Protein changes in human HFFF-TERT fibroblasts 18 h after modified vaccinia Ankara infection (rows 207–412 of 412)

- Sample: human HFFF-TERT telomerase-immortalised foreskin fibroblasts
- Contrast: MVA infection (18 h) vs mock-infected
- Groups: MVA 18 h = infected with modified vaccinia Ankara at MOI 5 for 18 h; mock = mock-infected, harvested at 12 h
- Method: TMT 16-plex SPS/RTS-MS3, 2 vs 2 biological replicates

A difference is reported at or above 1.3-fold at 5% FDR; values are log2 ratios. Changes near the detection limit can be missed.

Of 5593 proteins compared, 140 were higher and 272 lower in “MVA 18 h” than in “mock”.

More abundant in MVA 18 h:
Putative 85.9k protein (MVA049) from Vaccinia virus: +2.7, 2/2 agree; Protein OPG056 (OPG056) from Vaccinia virus: +2.7, 2/2 agree; Ankyrin repeat protein B18 (MVA186R) from Vaccinia virus: +2.4, 2/2 agree; Thymidylate kinase (TMK) from Vaccinia virus: +2.4, 2/2 agree; Viral late gene transcription factor 3 (OPG127) from Vaccinia virus: +2.4, 2/2 agree; Protein F16 (MVA046) from Vaccinia virus: +2.3, 2/2 agree; Cap-specific mRNA (nucleoside-2'-O-)-methyltransferase (OPG102) from Vaccinia virus: +2.3, 2/2 agree; Protein E5 (ACAM3000_MVA_052) from Vaccinia virus: +2.3, 2/2 agree; Protein OPG050 (OPG050) from Vaccinia virus: +2.2, 2/2 agree; EEV membrane protein (MVA147) from Vaccinia virus: +2.0, 2/2 agree; Core protein OPG115 (OPG115) from Vaccinia virus: +2.0, 2/2 agree; Ceruloplasmin (CP) from Homo sapiens: +1.8, 2/2 agree; CPXV078 protein (ACAM3000_MVA_059) from Vaccinia virus: +1.8, 2/2 agree; Interferon-induced GTP-binding protein Mx1 (MX1) from Homo sapiens: +1.7, 2/2 agree; Interferon-stimulated gene 20 kDa protein (ISG20) from Homo sapiens: +1.7, 2/2 agree; 2'-5'-oligoadenylate synthase-like protein (OASL) from Homo sapiens: +1.6, 2/2 agree; Putative 18.2k protein (MVA019) from Vaccinia virus: +1.5, 2/2 agree; Interferon-induced protein 44 (IFI44) from Homo sapiens: +1.5, 2/2 agree; Thrombospondin-4 (THBS4) from Homo sapiens: +1.5, 2/2 agree; Pigment epithelium-derived factor (SERPINF1) from Homo sapiens: +1.4, 2/2 agree; Interferon-induced protein with tetratricopeptide repeats 2 (IFIT2) from Homo sapiens: +1.4, 2/2 agree; Complement C3 (C3) from Homo sapiens: +1.1, 2/2 agree; Tropomodulin-2 (TMOD2) from Homo sapiens: +1.1, 2/2 agree.
Periostin (POSTN) from Homo sapiens: +1.1, 2/2 agree; Interferon-induced protein with tetratricopeptide repeats 3 (IFIT3) from Homo sapiens: +1.0, 2/2 agree; Transcription factor Jun (JUN) from Homo sapiens: +0.8, 2/2 agree; Histone H1.4 (H1-4) from Homo sapiens: +0.8, 2/2 agree; Prostaglandin G/H synthase 2 (PTGS2) from Homo sapiens: +0.8, 2/2 agree; Antiviral innate immune response receptor RIG-I (RIGI) from Homo sapiens: +0.6, 2/2 agree; Glycogenin-1 (GYG1) from Homo sapiens: +0.4, 2/2 agree; Splicing factor 3B subunit 5 (SF3B5) from Homo sapiens: +0.4, 2/2 agree; Myosin regulatory light chain 12B (MYL12B) from Homo sapiens: +0.4, 2/2 agree; Histone H2A type 2-B (H2AC21) from Homo sapiens: +0.4, 2/2 agree; Histone H1.5 (H1-5) from Homo sapiens: +0.4, 2/2 agree; DnaJ homolog subfamily B member 4 (DNAJB4) from Homo sapiens: +0.4, 2/2 agree; Histone H2A type 1 (H2AC11) from Homo sapiens: +0.4, 2/2 agree; Single-stranded DNA-binding protein, mitochondrial (SSBP1) from Homo sapiens: +0.4, 2/2 agree.

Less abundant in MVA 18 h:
Nidogen-1 (NID1): -1.1, 2/2 agree; Centrosomal protein of 63 kDa (CEP63): -1.1, 2/2 agree; Plasma alpha-L-fucosidase (FUCA2): -1.1, 2/2 agree; Fibronectin type III domain-containing protein 3B (FNDC3B): -1.1, 2/2 agree; Cathepsin K (CTSK): -1.1, 2/2 agree; Peroxidasin homolog (PXDN): -1.1, 2/2 agree; Angiomotin-like protein 2 (AMOTL2): -1.1, 2/2 agree; Collagen alpha-1(XI) chain (COL11A1): -1.1, 2/2 agree; RNA-binding protein 28 (RBM28): -1.0, 2/2 agree; Mortality factor 4-like protein 2 (MORF4L2): -1.0, 2/2 agree; Leucine-rich repeats and immunoglobulin-like domains protein 2 (LRIG2): -1.0, 2/2 agree; Pleckstrin homology-like domain family A member 3 (PHLDA3): -1.0, 2/2 agree; Carboxypeptidase D (CPD): -1.0, 2/2 agree; Ubiquitin carboxyl-terminal hydrolase 1 (USP1): -1.0, 2/2 agree; mRNA export factor GLE1 (GLE1): -1.0, 2/2 agree; Cytochrome c oxidase copper chaperone (COX17): -1.0, 2/2 agree; Serpin B7 (SERPINB7): -1.0, 2/2 agree; MKI67 FHA domain-interacting nucleolar phosphoprotein (NIFK): -1.0, 2/2 agree.
Interferon regulatory factor 2 (IRF2): -1.0, 2/2 agree; Pericentrin (PCNT): -1.0, 2/2 agree; DNA-directed RNA polymerase II subunit RPB1 (POLR2A): -1.0, 2/2 agree; Surfeit locus protein 6 (SURF6): -1.0, 2/2 agree; Slit homolog 2 protein (SLIT2): -1.0, 2/2 agree; Kinesin-like protein KIF20B (KIF20B): -1.0, 2/2 agree; Vascular endothelial growth factor receptor 1 (FLT1): -1.0, 2/2 agree; Peptidyl-prolyl cis-trans isomerase FKBP8 (FKBP8): -0.9, 2/2 agree; Uncharacterized protein C1orf198 (C1orf198): -0.9, 2/2 agree; Protein C10 (C12orf57): -0.9, 2/2 agree; Urokinase-type plasminogen activator (PLAU): -0.9, 2/2 agree; Interferon regulatory factor 2-binding protein 2 (IRF2BP2): -0.9, 2/2 agree; Nucleobindin-1 (NUCB1): -0.9, 2/2 agree; MAD2L1-binding protein (MAD2L1BP): -0.9, 2/2 agree; Ubiquitin-conjugating enzyme E2 J2 (UBE2J2): -0.9, 2/2 agree; Glutaredoxin-2, mitochondrial (GLRX2): -0.9, 2/2 agree; Nuclear pore complex protein Nup214 (NUP214): -0.9, 2/2 agree; Prenylated Rab acceptor protein 1 (RABAC1): -0.9, 2/2 agree.
DNA-directed RNA polymerases I, II, and III subunit RPABC5 (POLR2L): -0.9, 2/2 agree; Cathepsin B (CTSB): -0.9, 2/2 agree; Matrix metalloproteinase-14 (MMP14): -0.9, 2/2 agree; Collagen alpha-1(VI) chain (COL6A1): -0.9, 2/2 agree; Pentatricopeptide repeat-containing protein 1, mitochondrial (PTCD1): -0.9, 2/2 agree; Transforming growth factor beta-1 proprotein (TGFB1): -0.9, 2/2 agree; Collagen alpha-2(VI) chain (COL6A2): -0.9, 2/2 agree; Bis(monoacylglycero)phosphate synthase CLN5 (CLN5): -0.8, 2/2 agree; RING-type E3 ubiquitin-protein ligase PPIL2 (PPIL2): -0.8, 2/2 agree; Hepatocyte growth factor receptor (MET): -0.8, 2/2 agree; Nidogen-2 (NID2): -0.8, 2/2 agree; Coiled-coil domain-containing protein 71L (CCDC71L): -0.8, 2/2 agree; Breast cancer anti-estrogen resistance protein 3 (BCAR3): -0.8, 2/2 agree; G-rich sequence factor 1 (GRSF1): -0.8, 2/2 agree; Collagen alpha-3(VI) chain (COL6A3): -0.8, 2/2 agree; Rho-related GTP-binding protein RhoE (RND3): -0.8, 2/2 agree; Lysyl oxidase homolog 2 (LOXL2): -0.8, 2/2 agree; Protein OS-9 (OS9): -0.8, 2/2 agree.
SR-related and CTD-associated factor 8 (SCAF8): -0.8, 2/2 agree; Programmed cell death protein 4 (PDCD4): -0.8, 2/2 agree; Semaphorin-3C (SEMA3C): -0.8, 2/2 agree; Protein bicaudal C homolog 1 (BICC1): -0.8, 2/2 agree; Ribosomal RNA-processing protein 7 homolog A (RRP7A): -0.8, 2/2 agree; 45 kDa calcium-binding protein (SDF4): -0.8, 2/2 agree; GTP-binding protein 2 (GTPBP2): -0.7, 2/2 agree; Fatty acyl-CoA reductase 1 (FAR1): -0.7, 2/2 agree; Centrosomal protein of 131 kDa (CEP131): -0.7, 2/2 agree; Transmembrane protein 209 (TMEM209): -0.7, 2/2 agree; Zinc finger protein 593 (ZNF593): -0.7, 2/2 agree; Methylmalonyl-CoA mutase, mitochondrial (MMUT): -0.7, 2/2 agree; Sterol 26-hydroxylase, mitochondrial (CYP27A1): -0.7, 2/2 agree; Nucleolar protein 9 (NOP9): -0.7, 2/2 agree; Squalene monooxygenase (SQLE): -0.7, 2/2 agree; Y-box-binding protein 3 (YBX3): -0.7, 2/2 agree; Polyhomeotic-like protein 2 (PHC2): -0.7, 2/2 agree; Rho GTPase-activating protein 7 (DLC1): -0.7, 2/2 agree.
p21-activated protein kinase-interacting protein 1 (PAK1IP1): -0.7, 2/2 agree; Guanine nucleotide-binding protein-like 3 (GNL3): -0.7, 2/2 agree; Histone deacetylase 5 (HDAC5): -0.7, 2/2 agree; Probable ATP-dependent RNA helicase DDX56 (DDX56): -0.7, 2/2 agree; Ferritin light chain (FTL): -0.7, 2/2 agree; Coiled-coil domain-containing protein 80 (CCDC80): -0.7, 2/2 agree; pre-rRNA 2'-O-ribose RNA methyltransferase FTSJ3 (FTSJ3): -0.7, 2/2 agree; Lymphoid-specific helicase (HELLS): -0.7, 2/2 agree; CUE domain-containing protein 2 (CUEDC2): -0.7, 2/2 agree; Ubiquitin carboxyl-terminal hydrolase 11 (USP11): -0.7, 2/2 agree; GTPase Era, mitochondrial (ERAL1): -0.7, 2/2 agree; Netrin-4 (NTN4): -0.7, 2/2 agree; Polyubiquitin-C (UBC): -0.7, 2/2 agree; EF-hand domain-containing protein D2 (EFHD2): -0.7, 2/2 agree; Lactadherin (MFGE8): -0.7, 2/2 agree; TNF receptor-associated factor 5 (TRAF5): -0.7, 2/2 agree; Short transient receptor potential channel 4 (TRPC4): -0.7, 2/2 agree; V-type proton ATPase subunit S1 (ATP6AP1): -0.7, 2/2 agree.
NFX1-type zinc finger-containing protein 1 (ZNFX1): -0.7, 2/2 agree; UBX domain-containing protein 6 (UBXN6): -0.7, 2/2 agree; Methionine synthase (MTR): -0.6, 2/2 agree; Stromal cell-derived factor 1 (CXCL12): -0.6, 2/2 agree; U3 small nucleolar RNA-associated protein 25 homolog (UTP25): -0.6, 2/2 agree; Platelet-derived growth factor receptor alpha (PDGFRA): -0.6, 2/2 agree; Disintegrin and metalloproteinase domain-containing protein 9 (ADAM9): -0.6, 2/2 agree; Nitric oxide synthase-interacting protein (NOSIP): -0.6, 2/2 agree; Ferritin heavy chain (FTH1): -0.6, 2/2 agree; Proteasome maturation protein (POMP): -0.6, 2/2 agree; DNA-directed RNA polymerase II subunit RPB2 (POLR2B): -0.6, 2/2 agree; ATP-dependent zinc metalloprotease YME1L1 (YME1L1): -0.6, 2/2 agree; Prolyl 3-hydroxylase OGFOD1 (OGFOD1): -0.6, 2/2 agree; Pumilio homolog 1 (PUM1): -0.6, 2/2 agree; Laminin subunit gamma-1 (LAMC1): -0.6, 2/2 agree; Golgi integral membrane protein 4 (GOLIM4): -0.6, 2/2 agree; Pescadillo homolog (PES1): -0.6, 2/2 agree; Prosaposin (PSAP): -0.6, 2/2 agree.
Lysosomal phospholipase A and acyltransferase (PLA2G15): -0.6, 2/2 agree; Ubiquitin carboxyl-terminal hydrolase 53 (USP53): -0.6, 2/2 agree; Centrosomal protein of 55 kDa (CEP55): -0.6, 2/2 agree; Heme oxygenase 1 (HMOX1): -0.6, 2/2 agree; SPATS2-like protein (SPATS2L): -0.6, 2/2 agree; Ribonucleoprotein PTB-binding 1 (RAVER1): -0.6, 2/2 agree; Ornithine aminotransferase, mitochondrial (OAT): -0.6, 2/2 agree; Microtubule-associated protein 1 light chain 3 beta (MAP1LC3B): -0.6, 2/2 agree; TRPM8 channel-associated factor 1 (TCAF1): -0.6, 2/2 agree; Gremlin-1 (GREM1): -0.6, 2/2 agree; E3 ubiquitin-protein ligase UBR5 (UBR5): -0.6, 2/2 agree; Nuclear receptor corepressor 2 (NCOR2): -0.6, 2/2 agree; Cyclin-dependent kinase 1 (CDK1): -0.6, 2/2 agree; Retinoic acid receptor RXR-beta (RXRB): -0.6, 2/2 agree; Prolyl 4-hydroxylase subunit alpha-2 (P4HA2): -0.5, 2/2 agree; Eukaryotic translation initiation factor 1b (EIF1B): -0.5, 2/2 agree; Refilin-B (RFLNB): -0.5, 2/2 agree; Protein SDA1 homolog (SDAD1): -0.5, 2/2 agree.
Transcription factor BTF3 (BTF3): -0.5, 2/2 agree; Progesterone-induced-blocking factor 1 (PIBF1): -0.5, 2/2 agree; Uridine-cytidine kinase 2 (UCK2): -0.5, 2/2 agree; DNA-directed RNA polymerase II subunit RPB3 (POLR2C): -0.5, 2/2 agree; Mitofusin-1 (MFN1): -0.5, 2/2 agree; Trafficking protein particle complex subunit 5 (TRAPPC5): -0.5, 2/2 agree; DDB1- and CUL4-associated factor 8 (DCAF8): -0.5, 2/2 agree; Nucleolar complex protein 3 homolog (NOC3L): -0.5, 2/2 agree; MAP7 domain-containing protein 3 (MAP7D3): -0.5, 2/2 agree; Clustered mitochondria protein homolog (CLUH): -0.5, 2/2 agree; Casein kinase I isoform epsilon (CSNK1E): -0.5, 2/2 agree; Muskelin (MKLN1): -0.5, 2/2 agree; Dihydrofolate reductase (DHFR): -0.5, 2/2 agree; Acireductone dioxygenase (ADI1): -0.5, 2/2 agree; Palmitoyl-protein thioesterase 1 (PPT1): -0.5, 2/2 agree; Breast cancer anti-estrogen resistance protein 1 (BCAR1): -0.5, 2/2 agree; E3 ubiquitin-protein ligase makorin-2 (MKRN2): -0.5, 2/2 agree; Vigilin (HDLBP): -0.5, 2/2 agree.
CCHC-type zinc finger nucleic acid binding protein (CNBP): -0.5, 2/2 agree; DNA-directed RNA polymerase II subunit RPB11-a (POLR2J): -0.5, 2/2 agree; Probable U3 small nucleolar RNA-associated protein 11 (UTP11): -0.5, 2/2 agree; Neuronal calcium sensor 1 (NCS1): -0.5, 2/2 agree; Tyrosine-protein phosphatase non-receptor type 13 (PTPN13): -0.5, 2/2 agree; CGG triplet repeat-binding protein 1 (CGGBP1): -0.5, 2/2 agree; Glutathione S-transferase Mu 4 (GSTM4): -0.5, 2/2 agree; Protein transport protein Sec23B (SEC23B): -0.5, 2/2 agree; Hyaluronan mediated motility receptor (HMMR): -0.5, 2/2 agree; ATP-dependent RNA helicase DHX8 (DHX8): -0.5, 2/2 agree; NudC domain-containing protein 3 (NUDCD3): -0.4, 2/2 agree; NPC intracellular cholesterol transporter 2 (NPC2): -0.4, 2/2 agree; Caprin-1 (CAPRIN1): -0.4, 2/2 agree; Polymerase delta-interacting protein 2 (POLDIP2): -0.4, 2/2 agree; DNA (cytosine-5)-methyltransferase 1 (DNMT1): -0.4, 2/2 agree; Coiled-coil domain-containing protein 50 (CCDC50): -0.4, 2/2 agree; SURP and G-patch domain-containing protein 2 (SUGP2): -0.4, 2/2 agree; Disks large-associated protein 4 (DLGAP4): -0.4, 2/2 agree.
Spartin (SPART): -0.4, 2/2 agree; E3 ubiquitin-protein ligase UHRF1 (UHRF1): -0.4, 2/2 agree; Dehydrogenase/reductase SDR family member 1 (DHRS1): -0.4, 2/2 agree; BLOC-2 complex member HPS3 (HPS3): -0.4, 2/2 agree; Nesprin-1 (SYNE1): -0.4, 2/2 agree; Dystonin (DST): -0.4, 2/2 agree; Rho-related GTP-binding protein RhoB (RHOB): -0.4, 2/2 agree.